Decellularized bovine endometrium versus oviduct matrix (1 to 207 of 621)

Endometrium lines the uterus, whereas the oviduct is a tube with a smooth-muscle wall and a ciliated epithelium that moves gametes and embryos. Both bovine tissues were decellularized to make extracellular matrix for tissue-engineering hydrogels, and their protein contents were compared.

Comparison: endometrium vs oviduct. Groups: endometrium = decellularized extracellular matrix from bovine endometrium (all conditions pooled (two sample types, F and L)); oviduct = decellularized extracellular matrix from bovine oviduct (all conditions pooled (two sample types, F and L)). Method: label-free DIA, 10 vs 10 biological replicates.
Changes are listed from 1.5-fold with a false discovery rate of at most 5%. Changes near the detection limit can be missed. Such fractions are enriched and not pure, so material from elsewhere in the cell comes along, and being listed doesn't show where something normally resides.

Of 2350 proteins tested, 293 were higher and 328 lower in “endometrium” than in “oviduct”.

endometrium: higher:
* Small nuclear ribonucleoprotein E (F1ME11) [7-fold, 7/7 agree, q=0.0001]
* Zinc finger protein 428 (ZNF428) [5.8-fold, 5/5 agree, q=0.004]
* CD248 molecule (CD248) [4.8-fold, 10/10 agree, q=4e-05]
* Collagen alpha-1(III) chain (COL3A1) [4.8-fold, 10/10 agree, q=0.0003]
* SFRS5 protein (SRSF5) [4.7-fold, 4/4 agree, q=0.008]
* NGFI-A binding protein 2 (NAB2) [4.3-fold, 10/10 agree, q=0.002]
* Hydroxysteroid 17-beta dehydrogenase 4 (HSD17B4) [4.1-fold, 8/8 agree, q=0.004]
* Peptidyl-prolyl cis-trans isomerase FKBP10 (FKBP10) [4-fold, 10/10 agree, q=1e-05]
* Matrix metallopeptidase 3 (MMP3) [3.9-fold, 7/9 agree, q=0.04]
* Ig lamda chain variable region (A0A6B9SF33) [3.9-fold, 6/6 agree, q=0.003]
* Coagulation factor X (F10) [3.8-fold, 10/10 agree, q=7e-06]
* Phospholipase B-like 1 (PLBD1) [3.8-fold, 10/10 agree, q=2e-05]
* Macrophage-capping protein (CAPG) [3.7-fold, 9/9 agree, q=2e-05]
* Collagen alpha-1(II) chain (COL2A1) [3.6-fold, 8/8 agree, q=0.01]
* Glycosyltransferase 8 domain-containing protein 1 (GLT8D1) [3.5-fold, 6/6 agree, q=0.02]
* Enoyl-CoA delta isomerase 2 (ECI2) [3.4-fold, 8/8 agree, q=0.001]
* RNA-binding protein 4 (RBM4) [3.4-fold, 10/10 agree, q=2e-05]
* Nuclear respiratory factor 1 (NRF1) [3.4-fold, 8/8 agree, q=4e-06]
* Histone deacetylase complex subunit SAP18 (SAP18) [3.4-fold, 10/10 agree, q=1e-06]
* C-C motif chemokine (LOC504773) [3.3-fold, 8/9 agree, q=0.009]
* Atrial natriuretic peptide receptor 3 (NPR3) [3.3-fold, 4/4 agree, q=0.001]
* N-acetylglucosamine-6-sulfatase (GNS) [3.3-fold, 6/6 agree, q=0.004]
* CUGBP Elav-like family member 2 (CELF2) [3.2-fold, 10/10 agree, q=2e-05]
* WD repeat-containing protein 55 (WDR55) [3.2-fold, 7/7 agree, q=0.009]
* U1 small nuclear ribonucleoprotein 70 kDa (SNRNP70) [3.2-fold, 10/10 agree, q=0.0004]
* Tropomyosin 4 (TPM4) [3.1-fold, 10/10 agree, q=0.0004]
* U6 snRNA-associated Sm-like protein LSm4 (LSM4) [3.1-fold, 10/10 agree, q=2e-05]
* Nucleophosmin (NPM1) [3-fold, 10/10 agree, q=1e-06]
* RNA binding motif protein 4B (RBM4B) [3-fold, 10/10 agree, q=4e-05]
* Metastasis associated 1 (MTA1) [3-fold, 9/9 agree, q=0.0003]
* Small nuclear ribonucleoprotein Sm D2 (SNRPD2) [3-fold, 5/5 agree, q=0.02]
* LDL receptor related protein associated protein 1 (LRPAP1) [3-fold, 10/10 agree, q=2e-06]
* Peptidyl-prolyl cis-trans isomerase FKBP9 (FKBP9) [3-fold, 10/10 agree, q=1e-05]
* Euchromatic histone lysine methyltransferase 2 (EHMT2) [2.9-fold, 5/5 agree, q=0.008]
* Peptidyl-prolyl cis-trans isomerase H (PPIH) [2.9-fold, 10/10 agree, q=0.0001]
* Small ribosomal subunit protein uS19 (RPS15) [2.9-fold, 5/5 agree, q=0.02]
* Cerebellar deration related protein 2 like (CDR2L) [2.9-fold, 10/10 agree, q=0.001]
* Peroxisomal trans-2-enoyl-CoA reductase (PECR) [2.9-fold, 5/5 agree, q=0.004]
* HECT-type E3 ubiquitin transferase (HUWE1) [2.9-fold, 6/6 agree, q=0.01]
* Histone-binding protein RBBP4 (RBBP4) [2.8-fold, 10/10 agree, q=2e-06]
* KIAA1217 (KIAA1217) [2.8-fold, 7/8 agree, q=0.004]
* Pro-cathepsin H (CTSH) [2.8-fold, 6/6 agree, q=0.002]
* Serine/arginine-rich splicing factor 6 (SRSF6) [2.8-fold, 9/10 agree, q=0.006]
* Pyrroline-5-carboxylate reductase 2 (PYCR2) [2.8-fold, 8/8 agree, q=0.0007]
* Annexin A3 (ANXA3) [2.8-fold, 9/10 agree, q=0.002]
* Refilin B (RFLNB) [2.8-fold, 9/10 agree, q=0.006]
* Choline-phosphate cytidylyltransferase (PCYT1A) [2.8-fold, 10/10 agree, q=1e-06]
* Sin3 histone deacetylase corepressor complex component SDS3 (SUDS3) [2.7-fold, 10/10 agree, q=3e-05]
* Reticulocalbin-3 (RCN3) [2.7-fold, 10/10 agree, q=2e-05]
* Glutathione peroxidase 7 (GPX7) [2.7-fold, 8/8 agree, q=0.002]
* Upstream transcription factor 2, c-fos interacting (USF2) [2.7-fold, 10/10 agree, q=0.004]
* Apolipoprotein E (APOE) [2.7-fold, 10/10 agree, q=0.0008]
* Homer scaffold protein 3 (HOMER3) [2.7-fold, 9/9 agree, q=0.0003]
* Kininogen-2 (KNG2) [2.7-fold, 6/6 agree, q=0.01]
* Tripeptidyl-peptidase 1 (TPP1) [2.7-fold, 9/9 agree, q=0.001]
* RCC2 protein (RCC2) [2.7-fold, 10/10 agree, q=5e-06]
* Protein phosphatase, Mg2+/Mn2+ dependent 1H (PPM1H) [2.7-fold, 6/6 agree, q=0.003]
* Procollagen-lysine 5-dioxygenase (PLOD3) [2.7-fold, 7/7 agree, q=0.001]
* Metastasis associated 1 family member 2 (MTA2) [2.6-fold, 10/10 agree, q=3e-05]
* Protein tyrosine kinase 7 (inactive) (PTK7) [2.6-fold, 9/9 agree, q=4e-05]
* Ig heavy chain variable region (A0A6B9SBI8) [2.6-fold, 5/5 agree, q=0.02]
* Chondroitin sulfate proteoglycan 4 (CSPG4) [2.6-fold, 10/10 agree, q=0.0001]
* Palmitoyl-protein thioesterase 1 (PPT1) [2.6-fold, 6/6 agree, q=0.01]
* Peroxidase (PXDN) [2.6-fold, 7/7 agree, q=0.007]
* Ectonucleotide pyrophosphatase/phosphodiesterase 1 (ENPP1) [2.6-fold, 7/7 agree, q=0.003]
* Transcription factor A, mitochondrial (TFAM) [2.6-fold, 3/3 agree, q=0.03]
* Heteroous nuclear ribonucleoprotein M (HNRNPM) [2.5-fold, 10/10 agree, q=1e-06]
* Nuclear autoantigenic sperm protein (NASP) [2.5-fold, 6/6 agree, q=0.02]
* Alpha-2-antiplasmin (SERPINF2) [2.5-fold, 10/10 agree, q=0.006]
* U1 small nuclear ribonucleoprotein C (SNRPC) [2.5-fold, 6/6 agree, q=0.03]
* Beta-2-glycoprotein 1 (APOH) [2.5-fold, 10/10 agree, q=9e-05]
* WD repeat domain 83 (WDR83) [2.5-fold, 9/9 agree, q=0.004]
* Transformer-2 protein homolog beta (TRA2B) [2.4-fold, 10/10 agree, q=0.006]
* E3 ubiquitin-protein ligase RING1 (RING1) [2.4-fold, 10/10 agree, q=5e-06]
* Nucleoporin NUP53 (NUP35) [2.4-fold, 6/6 agree, q=0.02]
* DNA-directed RNA polymerases I, II, and III subunit RPABC1 (POLR2E) [2.4-fold, 10/10 agree, q=3e-05]
* Niban apoptosis regulator 1 (NIBAN1) [2.4-fold, 9/10 agree, q=0.008]
* Matrix metalloproteinase-14 (MMP14) [2.4-fold, 8/8 agree, q=0.008]
* Histidine-rich glycoprotein (HRG) [2.4-fold, 9/10 agree, q=0.0009]
* Breast cancer metastasis-suppressor 1-like protein (BRMS1L) [2.4-fold, 6/6 agree, q=0.004]
* Small nuclear ribonucleoprotein Sm D3 (SNRPD3) [2.3-fold, 10/10 agree, q=0.0007]
* DEAD box protein 5 (DDX5) [2.3-fold, 7/7 agree, q=0.002]
* ZFP36 ring finger protein like 1 (ZFP36L1) [2.3-fold, 6/8 agree, q=0.02]
* Transcription elongation regulator 1 (TCERG1) [2.3-fold, 10/10 agree, q=0.002]
* Protein-lysine 6-oxidase (LOX) [2.3-fold, 9/10 agree, q=0.004]
* Complement C1q subcomponent subunit B (C1QB) [2.3-fold, 5/5 agree, q=0.04]
* 45 kDa calcium-binding protein (SDF4) [2.3-fold, 7/7 agree, q=0.003]
* Extracellular matrix protein 2 (ECM2) [2.3-fold, 10/10 agree, q=0.003]
* Splicing factor 3B subunit 5 (SF3B5) [2.3-fold, 9/10 agree, q=0.002]
* Isochorismatase domain-containing protein 1 (ISOC1) [2.3-fold, 8/8 agree, q=0.0007]
* Small nuclear ribonucleoprotein Sm D1 (SNRPD1) [2.3-fold, 7/7 agree, q=0.01]
* Armadillo repeat containing 6 (ARMC6) [2.3-fold, 6/6 agree, q=0.004]
* Small nuclear ribonucleoprotein G (SNRPG) [2.3-fold, 9/10 agree, q=0.002]
* Transformer 2 alpha homolog (TRA2A) [2.2-fold, 7/8 agree, q=0.01]
* Collagen alpha-1(I) chain (COL1A1) [2.2-fold, 10/10 agree, q=0.01]
* Nuclear mitotic apparatus protein 1 (NUMA1) [2.2-fold, 10/10 agree, q=0.002]
* Cleavage and polyadenylation specificity factor subunit 6 (CPSF6) [2.2-fold, 10/10 agree, q=0.0002]

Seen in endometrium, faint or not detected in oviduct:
* Sidekick cell adhesion molecule 1 (SDK1) [10/10 replicates]

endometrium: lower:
* Anterior gradient 2, protein disulphide isomerase family member (AGR2) [37-fold, 5/5 agree, q=6e-08]
* Tektin-3 (TEKT3) [35-fold, 3/3 agree, q=5e-07]
* Desmin (DES) [31-fold, 10/10 agree, q=3e-15]
* Myosin light chain 4 (MYL4) [28-fold, 4/4 agree, q=2e-07]
* Retinoic acid receptor responder 1 (RARRES1) [27-fold, 3/3 agree, q=5e-07]
* Ciliary rootlet coiled-coil, rootletin family member 2 (CROCC2) [19-fold, 4/4 agree, q=0.0001]
* Ciliary rootlet coiled-coil, rootletin family member 2 (CROCC2) [16-fold, 5/5 agree, q=0.0002]
* PDZ and LIM domain protein 3 (PDLIM3) [15-fold, 5/5 agree, q=2e-08]
* Synemin (SYNM) [14-fold, 10/10 agree, q=2e-12]
* Family with sequence similarity 180 member B (FAM180B) [13-fold, 10/10 agree, q=7e-08]
* Calcyphosin (CAPS) [10-fold, 9/9 agree, q=1e-07]
* Actin, gamma-enteric smooth muscle (ACTG2) [10-fold, 8/8 agree, q=8e-08]
* MYH11 protein (MYH11) [9.1-fold, 10/10 agree, q=7e-08]
* Clusterin (CLU) [9.1-fold, 10/10 agree, q=5e-07]
* Cysteine-rich protein 1 (CRIP1) [8.7-fold, 10/10 agree, q=1e-08]
* Pro-apoptotic WT1 regulator (PAWR) [8.5-fold, 5/5 agree, q=8e-08]
* Transgelin (TAGLN) [8.3-fold, 10/10 agree, q=3e-08]
* Latent-transforming growth factor beta-binding protein 2 (LTBP2) [8.3-fold, 2/2 agree, q=2e-05]
* Myeloid leukemia factor 1 (MLF1) [8.2-fold, 6/7 agree, q=0.0003]
* Calponin-1 (CNN1) [8.1-fold, 10/10 agree, q=7e-09]
* Keratin, type II cytoskeletal 8 (KRT8) [7.9-fold, 10/10 agree, q=5e-08]
* Galectin-1 (LGALS1) [7.7-fold, 10/10 agree, q=6e-07]
* Ciliary rootlet coiled-coil, rootletin (CROCC) [7.6-fold, 6/6 agree, q=4e-07]
* Protein phosphatase 1 regulatory subunit (PPP1R12B) [7.6-fold, 9/9 agree, q=3e-08]
* Supervillin (SVIL) [7.5-fold, 3/3 agree, q=2e-06]
* Periostin (POSTN) [7.5-fold, 10/10 agree, q=7e-08]
* Asporin (ASPN) [7.5-fold, 10/10 agree, q=1e-06]
* Desmoplakin (DSP) [7.3-fold, 9/9 agree, q=1e-06]
* Microfibril-associated glycoprotein 4 (MFAP4) [6.9-fold, 10/10 agree, q=1e-07]
* Myosin light chain kinase, smooth muscle (MYLK) [6.9-fold, 10/10 agree, q=6e-08]
* WD repeat domain 54 (WDR54) [6.9-fold, 7/7 agree, q=0.0001]
* Collagen type VI alpha 5 chain (COL6A5) [6.7-fold, 3/3 agree, q=0.005]
* Thrombospondin type 1 domain containing 4 (THSD4) [6.4-fold, 10/10 agree, q=2e-05]
* Sarcolemma associated protein (SLMAP) [6.1-fold, 3/3 agree, q=3e-06]
* Periostin (POSTN) [6-fold, 4/4 agree, q=0.0007]
* Smoothelin (SMTN) [5.9-fold, 9/9 agree, q=4e-07]
* Mimecan (OGN) [5.8-fold, 9/10 agree, q=3e-05]
* Cofilin-2 (CFL2) [5.8-fold, 2/2 agree, q=0.004]
* SYNPO2 protein (SYNPO2) [5.7-fold, 9/9 agree, q=3e-08]
* BAG family molecular chaperone regulator 2 (BAG2) [5.3-fold, 5/5 agree, q=5e-05]
* Guanine nucleotide-binding protein G(o) subunit alpha (GNAO1) [5.3-fold, 4/4 agree, q=2e-06]
* Heat shock protein beta-8 (HSPB8) [5-fold, 10/10 agree, q=7e-08]
* Palladin, cytoskeletal associated protein (PALLD) [5-fold, 10/10 agree, q=7e-09]
* Sorbin and SH3 domain containing 1 (SORBS1) [5-fold, 7/7 agree, q=2e-08]
* Alpha-actinin-1 (ACTN1) [4.7-fold, 10/10 agree, q=2e-08]
* Biglycan (BGN) [4.6-fold, 10/10 agree, q=0.0001]
* ADP/ATP translocase 1 (SLC25A4) [4.5-fold, 3/3 agree, q=0.0001]
* Tubulin alpha-8 chain (TUBA8) [4.5-fold, 5/5 agree, q=1e-06]
* Adenylate kinase isoenzyme 1 (AK1) [4.5-fold, 5/5 agree, q=3e-06]
* Microfibrillar-associated protein 5 (MFAP5) [4.4-fold, 10/10 agree, q=8e-05]
* Adiponectin G (C1QTNF7) [4.4-fold, 4/4 agree, q=0.0003]
* Collagen alpha-1(XII) chain (COL12A1) [4.3-fold, 10/10 agree, q=5e-07]
* Dynein 2 intermediate chain 2 (DYNC2I2) [4.2-fold, 2/2 agree, q=0.002]
* UDP-glucose 4-epimerase (GALE) [4.2-fold, 2/2 agree, q=0.001]
* Creatine kinase B-type (CKB) [4.1-fold, 8/8 agree, q=4e-06]
* Cystathionine beta-synthase (CBS) [4.1-fold, 2/2 agree, q=0.01]
* Integrin subunit alpha 8 (ITGA8) [4.1-fold, 7/7 agree, q=0.0001]
* Filamin C (FLNC) [4.1-fold, 10/10 agree, q=3e-08]
* Cysteine and glycine-rich protein 1 (CSRP1) [4-fold, 10/10 agree, q=3e-05]
* Keratin, type I cytoskeletal 19 (KRT19) [3.9-fold, 10/10 agree, q=5e-06]
* Somatomedin-B and thrombospondin type-1 domain-containing protein (SBSPON) [3.9-fold, 10/10 agree, q=2e-05]
* Rho GTPase activating protein 1 (ARHGAP1) [3.9-fold, 6/6 agree, q=8e-07]
* Na(+)/H(+) exchange regulatory cofactor NHE-RF1 (NHERF1) [3.9-fold, 7/7 agree, q=2e-06]
* Filamin A (FLNA) [3.9-fold, 10/10 agree, q=7e-07]
* Argininosuccinate synthase (ASS1) [3.8-fold, 2/2 agree, q=0.002]
* Prostacyclin synthase (PTGIS) [3.8-fold, 4/4 agree, q=0.001]
* Drebrin 1 (DBN1) [3.7-fold, 10/10 agree, q=9e-08]
* Endoplasmin (HSP90B1) [3.7-fold, 10/10 agree, q=1e-05]
* Laminin subunit beta 1 (LAMB1) [3.7-fold, 10/10 agree, q=3e-05]
* MRGPRF protein (MRGPRF) [3.6-fold, 3/3 agree, q=0.01]
* EF-hand calcium binding domain 2 (EFCAB2) [3.6-fold, 2/2 agree, q=0.007]
* Glutathione peroxidase 3 (GPX3) [3.6-fold, 10/10 agree, q=2e-05]
* NID2 protein (NID2) [3.5-fold, 10/10 agree, q=1e-06]
* Non-muscle caldesmon (CALD1) [3.5-fold, 10/10 agree, q=7e-06]
* Protein phosphatase 1L (PPM1L) [3.5-fold, 3/3 agree, q=0.004]
* Fibrillin-1 (FBN1) [3.5-fold, 9/10 agree, q=0.008]
* Musculoskeletal embryonic nuclear protein 1 (MUSTN1) [3.5-fold, 4/4 agree, q=0.002]
* Podocan (PODN) [3.5-fold, 6/6 agree, q=0.0004]
* Metavinculin (VCL) [3.5-fold, 10/10 agree, q=6e-08]
* Collagen type IV alpha 6 chain (COL4A6) [3.4-fold, 9/10 agree, q=0.001]
* Latent transforming growth factor beta binding protein 4 (LTBP4) [3.4-fold, 10/10 agree, q=6e-05]
* Actin, alpha skeletal muscle (ACTA1) [3.4-fold, 10/10 agree, q=5e-07]
* RAB, member of RAS onco family like 2B (RABL2B) [3.4-fold, 5/5 agree, q=0.0003]
* Destrin (DSTN) [3.4-fold, 9/9 agree, q=2e-05]
* Stromal interaction molecule 1 (STIM1) [3.4-fold, 2/2 agree, q=0.007]
* EGF containing fibulin extracellular matrix protein 1 (EFEMP1) [3.3-fold, 7/8 agree, q=0.0003]
* Mannan binding lectin serine peptidase 2 (MASP2) [3.3-fold, 10/10 agree, q=1e-07]
* LMOD1 protein (LMOD1) [3.3-fold, 7/7 agree, q=1e-05]
* Amine oxidase [flavin-containing] A (MAOA) [3.3-fold, 6/6 agree, q=5e-06]
* Laminin subunit alpha 5 (LAMA5) [3.2-fold, 10/10 agree, q=4e-05]
* LIM domain containing preferred translocation partner in lipoma (LPP) [3.2-fold, 10/10 agree, q=9e-07]
* Sideroflexin-1 (SFXN1) [3.2-fold, 4/4 agree, q=0.0003]
* Peroxiredoxin-like 2A (PRXL2A) [3.2-fold, 3/3 agree, q=0.01]
* Glycerophosphocholine choline phosphodiesterase ENPP6 (ENPP6) [3.2-fold, 9/9 agree, q=0.0002]
* Collagen type XIV alpha 1 chain (COL14A1) [3.2-fold, 10/10 agree, q=0.0003]
* Amine oxidase [flavin-containing] B (MAOB) [3.1-fold, 7/7 agree, q=0.0002]
* Placenta-specific protein 9 (PLAC9) [3.1-fold, 10/10 agree, q=0.003]
* Target of myb1 like 1 membrane trafficking protein (TOM1L1) [3-fold, 6/6 agree, q=0.003]

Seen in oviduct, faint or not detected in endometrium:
* Outer dynein arm-docking complex subunit 1 (ODAD1) [10/10 replicates]
* Tektin-4 (TEKT4) [10/10 replicates]
* Potassium channel regulatory protein (KCNRG) [10/10 replicates]
* Collagen alpha-1(XXI) chain (E1BHG5) [10/10 replicates]
* Coiled-coil domain containing 13 (CCDC13) [10/10 replicates]
* Double zinc ribbon and ankyrin repeat domains 1 (C13H20ORF12) [9/10 replicates]
* Plakophilin 2 (PKP2) [10/10 replicates]
* Tektin-1 (TEKT1) [10/10 replicates]
* Collagen type VI alpha 6 chain (COL6A6) [10/10 replicates]
* Meiosis-specific nuclear structural protein 1 (MNS1) [10/10 replicates]
* Ropporin-1-like protein (ROPN1L) [8/10 replicates]

Oviduct matrix retains much more ciliary material, including tektins, rootletin-2, ODAD1, ROPN1L and calcyphosin. It also retains smooth-muscle proteins such as desmin, smooth-muscle myosin, calponin-1 and transgelin. Endometrium matrix is higher in collagen III, MMP3 and several splicing proteins. Because these are decellularized matrices, the cellular proteins are residues that survived processing, not intact cells.